== Solanum lycopersicum Peroxidase (LOC101244246) ==

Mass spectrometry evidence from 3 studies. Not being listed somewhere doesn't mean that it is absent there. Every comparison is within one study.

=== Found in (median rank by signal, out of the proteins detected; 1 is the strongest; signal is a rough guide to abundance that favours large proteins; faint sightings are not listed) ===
  leaf | rank 260 of 2100 (1 study)

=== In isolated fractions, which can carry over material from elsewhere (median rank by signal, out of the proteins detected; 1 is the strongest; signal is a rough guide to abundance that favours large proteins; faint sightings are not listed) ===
  leaf, apoplast | rank 84 of 520 (1 study)
  phloem exudate | rank 310 of 1900 (1 study)